Hydroxyectoine

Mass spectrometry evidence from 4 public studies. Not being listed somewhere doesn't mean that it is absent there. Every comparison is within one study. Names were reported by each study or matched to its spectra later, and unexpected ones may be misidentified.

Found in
cultured cells (Navicula pelliculosa) [1 study]
cultured cells (Nitzschia lecointei) [1 study]
sea ice (microbial community) [1 study]
coastal seawater (microbial community) [1 study]

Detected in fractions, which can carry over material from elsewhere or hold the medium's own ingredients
surface seawater, particulate matter (microbial community) [1 study]